# BV898_12405, Carbonic anhydrase, Hypsibius exemplaris [A0A1W0WDT4]

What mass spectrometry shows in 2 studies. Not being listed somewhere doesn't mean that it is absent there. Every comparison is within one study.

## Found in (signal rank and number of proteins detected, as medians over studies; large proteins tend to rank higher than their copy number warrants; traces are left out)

* whole body	rank 690 of 2000 (1 study)
* whole organism	rank 1300 of 2700 (1 study)

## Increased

* 500 Gy gamma irradiation with 18 h recovery vs untreated — whole adult Hypsibius exemplaris tardigrades — 2.9-fold (n=3)